**phosphatidylinositol-3,5-bisphosphate 3-phosphatase (Mtmr1) in Rattus norvegicus**

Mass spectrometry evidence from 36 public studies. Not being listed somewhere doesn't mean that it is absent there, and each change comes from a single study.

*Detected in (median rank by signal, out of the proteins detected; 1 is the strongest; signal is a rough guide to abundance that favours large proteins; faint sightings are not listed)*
• frontal cortex  no. 1600 of 5800 (2 studies, 1400 to 1900)
• hippocampus  no. 1600 of 4600 (8 studies, middle half 1400 to 2100)
• medial prefrontal cortex  no. 1600 of 4500 (1 study)
• brain  no. 1500 of 3900 (3 studies, 1300 to 2400)
• neocortex  no. 1700 of 3300 (1 study)
• medial amygdala  no. 2000 of 4500 (1 study)
• skeletal muscle  no. 2000 of 3400 (1 study)
• neurointermediate lobe of pituitary  no. 3000 of 7400 (2 studies, 2300 to 3700)
• cortical neurons  no. 2500 of 4700 (1 study)
• cerebellum molecular layer  no. 2700 of 5100 (1 study)
• cerebellar white matter  no. 2700 of 4900 (1 study)
• thymus  no. 2500 of 3800 (1 study)
• nucleus accumbens  no. 3200 of 5900 (2 studies, 2700 to 3700)
• INS-1E cells  no. 4400 of 10000 (1 study)
• kidney  no. 3800 of 7600 (2 studies, 3700 to 3900)
• submandibular gland  no. 3000 of 4700 (1 study)
• heart  no. 3400 of 5500 (2 studies, 2400 to 4400)
• INS-1 cells  no. 3200 of 5000 (1 study)
• heart primordium  no. 3900 of 7200 (1 study)
• cultured neuronal cells  no. 3900 of 6300 (1 study)
• glomerulus  no. 3900 of 6200 (1 study)
• NR8383 cells  no. 4200 of 6000 (1 study)
• bone marrow mesenchymal stromal cells  no. 4600 of 7300 (1 study)
• primitive heart tube  no. 4800 of 7100 (1 study)

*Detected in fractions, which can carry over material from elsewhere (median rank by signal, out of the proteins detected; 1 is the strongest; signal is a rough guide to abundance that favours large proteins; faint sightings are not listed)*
• brain, synaptic vesicles  no. 760 of 3200 (1 study)
• hippocampus, synaptoneurosomes  no. 1100 of 3800 (1 study)
• frontal cortex, synaptosomes  no. 1700 of 6700 (1 study)

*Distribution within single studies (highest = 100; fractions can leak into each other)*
• skeletal muscle 100, lung 23, kidney 20, testis 16

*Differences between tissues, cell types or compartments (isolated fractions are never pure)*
• synaptic vesicle fraction vs synaptosome fraction [Rattus norvegicus brain]: 2.5-fold lower (n=3)
• membrane fraction vs total lysate [Rattus norvegicus INS-1E cells]: 1.7-fold lower (n=3)
• leg muscle vs kidney [Rattus norvegicus]: 5.5-fold higher (n=4)

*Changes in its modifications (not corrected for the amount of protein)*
• S663 phosphorylation (D3ZKK5): hyperosmotic stress vs untreated [differentiated rat L6 myotubes]: 2.5-fold higher (n=3)